# Spleen metabolites in HbbTh3/+ beta-thalassemia mice versus wild-type mice, negative-ion LC-MS

Spleens from HbbTh3/+ mice, a model of beta-thalassemia intermedia, were compared with those of wild-type mice at steady state. These mice lack one copy of both adult beta-globin genes, so they make too little beta globin, and excess alpha chains damage developing red cells. The result is anemia with enlarged spleens that carry out extra red cell production. Polar metabolites were measured by reversed-phase LC-MS in negative ion mode.

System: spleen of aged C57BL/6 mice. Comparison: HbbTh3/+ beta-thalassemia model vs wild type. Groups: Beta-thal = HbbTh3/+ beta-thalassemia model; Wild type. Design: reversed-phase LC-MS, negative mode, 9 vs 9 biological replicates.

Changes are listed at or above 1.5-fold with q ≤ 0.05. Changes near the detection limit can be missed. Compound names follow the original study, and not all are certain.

Of 99 compounds compared, 9 were higher and 10 lower in “Beta-thal” than in “Wild type”.

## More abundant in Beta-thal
name,factor,replicates_agreeing
dTMP,9.9x,9/9
Thymidine,2.2x,9/9
N-Acetylneuraminic acid,1.9x,8/9
alpha-Linolenic acid,1.7x,9/9
Octanoic acid,1.7x,8/9
Allantoin,1.6x,9/9
Linoleic acid,1.6x,8/9
Uracil,1.5x,9/9
GMP,1.5x,9/9

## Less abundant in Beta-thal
compound,factor,replicates_agreeing
UTP,6x,5/5
cAMP,4.2x,9/9
Cystathionine,2.7x,9/9
Quinolinic acid,2.5x,9/9
"3D-(3,5/4)-Trihydroxycyclohexane-1,2-dione or 2-Aminomuconic acid",2.1x,9/9
Arabitol,1.9x,9/9
UDP,1.8x,9/9
Pyruvic acid,1.6x,9/9
2-Oxoglutaric acid,1.6x,9/9
Phosphoethanolamine,1.6x,9/9

dTMP and thymidine are higher in thalassemic spleens, in line with more DNA synthesis by dividing erythroid precursors. UTP, cAMP and quinolinic acid are lower. The change in splenic cell composition that comes with anemia may contribute to this comparison.